== TG 18:2_20:3_22:6 ==

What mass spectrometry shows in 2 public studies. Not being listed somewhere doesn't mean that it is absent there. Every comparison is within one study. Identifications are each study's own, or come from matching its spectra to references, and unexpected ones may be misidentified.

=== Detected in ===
ear skin (Mus musculus): 2 studies
brown adipose tissue (Mus musculus): 1 study
liver (Mus musculus): 1 study

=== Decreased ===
Fads2 knockout vs wild type, in brown adipose tissue of 8-10 week old male C57BL/6J mice: 2.4x (n=3)
Fads2 knockout vs wild type, in ear skin of 8-10 week old male C57BL/6J mice: 2x (n=3)
Spade vs wild type at 10 weeks, in ear skin of mice at 10 weeks of age: 4x (n=3)
Fads2 knockout vs wild type, in liver of 8-10 week old male C57BL/6J mice: 4x (n=3)